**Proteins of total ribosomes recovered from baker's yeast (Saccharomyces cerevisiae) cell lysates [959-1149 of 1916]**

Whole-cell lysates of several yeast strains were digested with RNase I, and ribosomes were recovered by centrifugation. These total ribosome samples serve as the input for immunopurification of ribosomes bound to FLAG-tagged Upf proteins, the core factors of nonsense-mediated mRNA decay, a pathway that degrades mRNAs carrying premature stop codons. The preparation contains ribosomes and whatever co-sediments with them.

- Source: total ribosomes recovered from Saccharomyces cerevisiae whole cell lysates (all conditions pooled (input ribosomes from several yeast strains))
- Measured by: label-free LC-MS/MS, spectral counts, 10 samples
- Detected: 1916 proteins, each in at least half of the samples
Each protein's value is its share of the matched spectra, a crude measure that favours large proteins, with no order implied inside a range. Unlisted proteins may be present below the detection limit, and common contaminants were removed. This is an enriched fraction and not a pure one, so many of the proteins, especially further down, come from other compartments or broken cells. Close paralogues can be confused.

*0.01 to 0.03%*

| Gene name | Name | Usual location |
| --- | --- | --- |
| ADI1 | Acireductone dioxygenase | cytoplasm and nucleus |
| AFG3 | Mitochondrial inner membrane m-AAA protease component YTA10 | mitochondrion |
| ALE1 | Lysophospholipid acyltransferase | endoplasmic reticulum |
| ANP1 | Mannan polymerase II complex ANP1 subunit | endoplasmic reticulum and Golgi |
| APE2 | Aminopeptidase 2, mitochondrial | periplasm and cytoplasm |
| APL2 | AP-1 complex subunit beta-1 | cell membrane and membrane |
| APM4 | AP-2 complex subunit mu | membrane and clathrin-coated pit |
| ARC19 | Actin-related protein 2/3 complex subunit 4 | cytoplasm and cytoskeleton |
| ARC35 | Actin-related protein 2/3 complex subunit 2 | cytoplasm and cytoskeleton |
| ARG1 | Argininosuccinate synthase | cytoplasm |
| ARO2 | Chorismate synthase ARO2 |  |
| ARP7 | Actin-related protein 7 | nucleus |
| ARP8 | Actin-like protein ARP8 | nucleus and cytoplasm |
| ASM4 | Nucleoporin ASM4 | nucleus and nuclear pore complex |
| ASN1 | Asparagine synthetase [glutamine-hydrolyzing] 1 |  |
| ASN2 | Asparagine synthetase [glutamine-hydrolyzing] 2 |  |
| ATP5 | ATP synthase subunit 5, mitochondrial | mitochondrion |
| BEM1 | Bud emergence protein 1 | cytoplasm and cytoskeleton |
| BUD21 | U3 small nucleolar RNA-associated protein 16 | nucleus and nucleolus |
| CAM1 | Elongation factor 1-gamma 1 | cytoplasm and nucleus |
| CCC1 | Protein CCC1 | Golgi and vacuole |
| CCM1 | Mitochondrial 15S rRNA processing factor CCM1 | mitochondrion |
| CDC1 | Cell division control protein 1 | membrane |
| CDC12 | Cell division control protein 12 | membrane and bud neck |
| CDC3 | Cell division control protein 3 | membrane and bud neck |
| CDC9 | DNA ligase 1 | mitochondrion and nucleus |
| CHA1 | Catabolic L-serine/threonine dehydratase | mitochondrion |
| CHD1 | Chromo domain-containing protein 1 | nucleus |
| CHS3 | Chitin synthase 3 | cell membrane and bud neck |
| COG6 | Conserved oligomeric Golgi complex subunit 6 | Golgi |
| COX13 | Cytochrome c oxidase subunit 13, mitochondrial | mitochondrion |
| COX15 | Heme A synthase COX15 | mitochondrion |
| COX4 | Cytochrome c oxidase subunit 4, mitochondrial | mitochondrion |
| COY1 | Protein CASP | Golgi |
| CPR6 | Peptidyl-prolyl cis-trans isomerase CPR6 | cytoplasm |
| CST26 | 2-acyl-1-lysophosphatidylinositol acyltransferase | lipid droplet |
| CYB5 | Cytochrome b5 | endoplasmic reticulum and microsome membrane |
| DCP1 | mRNA-decapping enzyme subunit 1 | cytoplasm and p-body |
| DMA1 | E3 ubiquitin-protein ligase DMA1 | cytoplasm |
| DNF2 | Phospholipid-transporting ATPase DNF2 | cell membrane |
| DRS2 | Phospholipid-transporting ATPase DRS2 | Golgi and endosome membrane |
| DSS4 | Protein DSS4 |  |
| DUR1,2 | Urea amidolyase |  |
| EFM5 | Protein-lysine N-methyltransferase EFM5 | cytoplasm |
| ELO3 | Fatty acid elongase 3 | endoplasmic reticulum |
| ELP2 | Elongator complex protein 2 | cytoplasm and nucleus |
| ERG2 | C-8 sterol isomerase ERG2 | endoplasmic reticulum |
| ERP1 | Protein ERP1 | endoplasmic reticulum |
| ESC1 | Silent chromatin protein ESC1 | nucleus |
| FAA3 | Long-chain-fatty-acid--CoA ligase 3 | cell membrane |
| FAR8 | Factor arrest protein 8 | cytoplasm and endoplasmic reticulum |
| FMP30 | N-acyl-phosphatidylethanolamine-hydrolyzing phospholipase D, mitochondrial | mitochondrion |
| FMP42 | Protein FMP42 | vacuole |
| FRD1 | Fumarate reductase 1 | cytoplasm |
| FUR1 | Uracil phosphoribosyltransferase |  |
| GAP1 | General amino-acid permease GAP1 | cell membrane and endoplasmic reticulum |
| GAT1 | Transcriptional regulatory protein GAT1 | nucleus |
| GBP2 | Serine/arginine (SR)-type shuttling mRNA binding protein GBP2 | cytoplasm and nucleus |
| GLE2 | mRNA export factor GLE2 | nucleus and nuclear pore complex |
| GLR1 | Glutathione reductase | cytoplasm and nucleus |
| GPB1 | Guanine nucleotide-binding protein subunit beta 1 | cytoplasm |
| GSP1 | GTP-binding nuclear protein GSP1/CNR1 | nucleus |
| GUP1 | Membrane-bound O-acyltransferase GUP1 | cell membrane and endoplasmic reticulum |
| GVP36 | Protein GVP36 | Golgi |
| HFD1 | Fatty aldehyde dehydrogenase HFD1 | lipid droplet and mitochondrion |
| HHT1 | Histone H3 | nucleus and chromosome |
| HIS1 | ATP phosphoribosyltransferase | cytoplasm |
| HMG2 | 3-hydroxy-3-methylglutaryl-coenzyme A reductase 2 | endoplasmic reticulum and nucleus |
| HOC1 | Putative glycosyltransferase HOC1 | Golgi |
| HPR1 | THO complex subunit HPR1 | nucleus |
| HSM3 | DNA mismatch repair protein HSM3 | cytoplasm |
| HSP26 | Heat shock protein 26 |  |
| HSP42 | Heat shock protein 42 |  |
| HSP82 | ATP-dependent molecular chaperone HSP82 | cytoplasm |
| KRE6 | Beta-glucan synthesis-associated protein KRE6 | Golgi |
| LCB5 | Sphingoid long chain base kinase 5 | Golgi |
| LCP5 | U3 small nucleolar ribonucleoprotein protein LCP5 | nucleus and nucleolus |
| LIA1 | Deoxyhypusine hydroxylase | cytoplasm and nucleus |
| MIC10 | MICOS complex subunit MIC10 | mitochondrion |
| MOD5 | tRNA dimethylallyltransferase | cytoplasm and mitochondrion |
| MPH1 | ATP-dependent DNA helicase MPH1 | nucleus |
| MRPL1 | Large ribosomal subunit protein uL1m | mitochondrion |
| MRPL15 | Large ribosomal subunit protein mL57 | mitochondrion |
| MRPL23 | Large ribosomal subunit protein uL13m | mitochondrion |
| MTR4 | ATP-dependent RNA helicase DOB1 | nucleus |
| MUP1 | High-affinity methionine permease | membrane |
| NEO1 | Phospholipid-transporting ATPase NEO1 | endosome membrane and Golgi |
| NNT1 | Protein N-terminal and lysine N-methyltransferase EFM7 | cytoplasm |
| NPL6 | Chromatin structure-remodeling complex subunit RSC7 | nucleus |
| NPR1 | Nitrogen permease reactivator protein | cytoplasm |
| NSG1 | Protein NSG1 | endoplasmic reticulum |
| ORM1 | Protein ORM1 | endoplasmic reticulum |
| PDC2 | Protein PDC2 |  |
| PEP3 | Vacuolar membrane protein PEP3 | vacuole |
| PHO8 | Repressible alkaline phosphatase | vacuole and cytoplasm |
| PMT6 | Dolichyl-phosphate-mannose--protein mannosyltransferase 6 | endoplasmic reticulum |
| POP1 | Ribonucleases P/MRP protein subunit POP1 | cytoplasm and nucleus |
| PRE3 | Proteasome subunit beta type-1 | cytoplasm and nucleus |
| PRE7 | Proteasome subunit beta type-6 | cytoplasm and nucleus |
| PRI1 | DNA primase small subunit |  |
| PRP8 | Pre-mRNA-splicing factor 8 | nucleus |
| PSK1 | Serine/threonine-protein kinase PSK1 | cytoplasm |
| PST2 | Protoplast secreted protein 2 | secreted |
| PTR2 | Peptide transporter PTR2 | membrane |
| PUB1 | Nuclear and cytoplasmic polyadenylated RNA-binding protein PUB1 | cytoplasm and nucleus |
| PUP1 | Proteasome subunit beta type-2 | cytoplasm and nucleus |
| PYC1/PYC2 | Pyruvate carboxylase 1 | cytoplasm |
| QCR7 | Cytochrome b-c1 complex subunit 7, mitochondrial | mitochondrion |
| RET2 | Coatomer subunit delta | cytoplasm and Golgi |
| RET3 | Coatomer subunit zeta | cytoplasm and Golgi |
| REX4 | RNA exonuclease 4 | nucleus |
| RIM1 | Single-stranded DNA-binding protein RIM1, mitochondrial | mitochondrion |
| RML2 | Large ribosomal subunit protein uL2m | mitochondrion |
| RPA43 | DNA-directed RNA polymerase I subunit RPA43 | nucleus and nucleolus |
| RPB3 | DNA-directed RNA polymerase II subunit RPB3 | nucleus |
| RPB5 | DNA-directed RNA polymerases I, II, and III subunit RPABC1 | nucleus |
| RPC19 | DNA-directed RNA polymerases I and III subunit RPAC2 | nucleus and nucleolus |
| RPC53 | DNA-directed RNA polymerase III subunit RPC4 | nucleus |
| RPM2 | Ribonuclease P protein component, mitochondrial | mitochondrion |
| RPN13 | 26S proteasome regulatory subunit RPN13 | cytoplasm and nucleus |
| RPS0B | Small ribosomal subunit protein uS2B | cytoplasm |
| RPS14B | Small ribosomal subunit protein uS11B | cytoplasm and nucleus |
| RQC2 | Ribosome quality control complex subunit 2 | cytoplasm |
| RRP14 | Ribosomal RNA-processing protein 14 | nucleus and nucleolus |
| RRS1 | Regulator of ribosome biosynthesis | nucleus |
| RSA4 | Ribosome assembly protein 4 | nucleus and nucleolus |
| RSC4 | Chromatin structure-remodeling complex subunit RSC4 | nucleus |
| RSM27 | Small ribosomal subunit protein mS33 | mitochondrion |
| RSP5 | E3 ubiquitin-protein ligase RSP5 | cytoplasm and nucleus |
| RVS161 | Reduced viability upon starvation protein 161 | cytoplasm and cytoskeleton |
| SAM3 | S-adenosylmethionine permease SAM3 | membrane and endoplasmic reticulum |
| SAM35 | Sorting assembly machinery 35 kDa subunit | mitochondrion |
| SAM50 | Sorting assembly machinery 50 kDa subunit | mitochondrion |
| SFH1 | Chromatin structure-remodeling complex subunit SFH1 | nucleus |
| SHE2 | SWI5-dependent HO expression protein 2 | cytoplasm and nucleus |
| SIT4 | Serine/threonine-protein phosphatase PP1-1 | cytoplasm |
| SKT5 | Chitin synthase regulator SKT5 | cell membrane |
| SMB1 | Small nuclear ribonucleoprotein-associated protein B | nucleus and cytoplasm |
| SMC2 | Structural maintenance of chromosomes protein 2 | nucleus and cytoplasm |
| SNO1 | Pyridoxal 5'-phosphate synthase subunit SNO1 |  |
| SNU13 | 13 kDa ribonucleoprotein-associated protein | nucleus and nucleolus |
| SOF1 | Protein SOF1 | nucleus and nucleolus |
| SPC3 | Signal peptidase complex subunit 3 | endoplasmic reticulum |
| SPT5 | Transcription elongation factor SPT5 | nucleus and mitochondrion |
| SQS1 | Protein SQS1 | cytoplasm and nucleus |
| SRP40 | Suppressor protein SRP40 |  |
| SRV2 | Adenylyl cyclase-associated protein | cytoplasm and cytoskeleton |
| SSB2 | Ribosome-associated molecular chaperone SSB2 | cytoplasm |
| SSF1 | Ribosome biogenesis protein SSF1 | nucleus and nucleolus |
| STE2 | Pheromone alpha factor receptor | cell membrane |
| STI1 | Heat shock protein STI1 | cytoplasm |
| STV1 | V-type proton ATPase subunit a, Golgi isoform | endosome membrane and Golgi |
| SUI2 | Eukaryotic translation initiation factor 2 subunit alpha | cytoplasm and cytosol |
| SWI6 | Regulatory protein SWI6 | nucleus and cytoplasm |
| TAF12 | SAGA complex/transcription factor TFIID complex subunit TAF12 | nucleus |
| TAF14 | Transcription initiation factor TFIID subunit 14 | nucleus |
| TAL1 | Transaldolase |  |
| TAO3 | Cell morphogenesis protein PAG1 |  |
| TIM11 | ATP synthase subunit e, mitochondrial | mitochondrion |
| TIM54 | Mitochondrial import inner membrane translocase subunit TIM54 | mitochondrion |
| TMA108 | Protein TMA108 | cytoplasm |
| TOR1 | Serine/threonine-protein kinase TOR1 | cell membrane and vacuole |
| TRM12 | tRNA wybutosine-synthesizing protein 2 | cytoplasm |
| TRM8 | tRNA (guanine-N(7)-)-methyltransferase | nucleus |
| TRS31 | Trafficking protein particle complex subunit 31 | Golgi and endoplasmic reticulum |
| TRS33 | Trafficking protein particle complex subunit 33 | Golgi and endoplasmic reticulum |
| TY2B-GR2 | Transposon Ty2-GR2 Gag-Pol polyprotein | cytoplasm and nucleus |
| TYR1 | Prephenate dehydrogenase [NADP(+)] |  |
| TYS1 | Tyrosine--tRNA ligase, cytoplasmic | cytoplasm and nucleus |
| UGP1 | UTP--glucose-1-phosphate uridylyltransferase |  |
| URA3 | Orotidine 5'-phosphate decarboxylase |  |
| URK1 | Uridine kinase | cytoplasm and nucleus |
| UTP11 | U3 small nucleolar RNA-associated protein 11 | nucleus and nucleolus |
| VAR1 | Small ribosomal subunit protein uS3m | mitochondrion |
| VBA4 | Vacuolar basic amino acid transporter 4 | vacuole |
| VMA22 | Vacuolar ATPase assembly protein VMA22 |  |
| VMA8 | V-type proton ATPase subunit D | vacuole |
| VTC3 | Vacuolar transporter chaperone 3 complex subunit 3 | vacuole and cytoplasm |
| WTM1 | Transcriptional modulator WTM1 | cytoplasm and nucleus |
| YBR287W | Uncharacterized transporter YBR287W | membrane |
| YGL117W | Uncharacterized protein YGL117W |  |
| YIL108W | Putative zinc metalloproteinase YIL108W | cytoplasm |
| YLH47 | LETM1 domain-containing protein YLH47, mitochondrial | mitochondrion |
| YLR287C | Uncharacterized protein YLR287C | cytoplasm |
| YNR040W | Uncharacterized protein YNR040W |  |
| YOS9 | Protein OS-9 homolog | endoplasmic reticulum |
| YPT1 | GTP-binding protein YPT1 | endoplasmic reticulum and Golgi |
| YPT31 | GTP-binding protein YPT31/YPT8 | Golgi |
| YPT7 | Ypt/Rab-type GTPase YPT7 | late endosome and vacuole |
| YRO2 | Protein YRO2 | membrane |
| ZRC1 | Vacuolar zinc transporter ZRC1 | vacuole |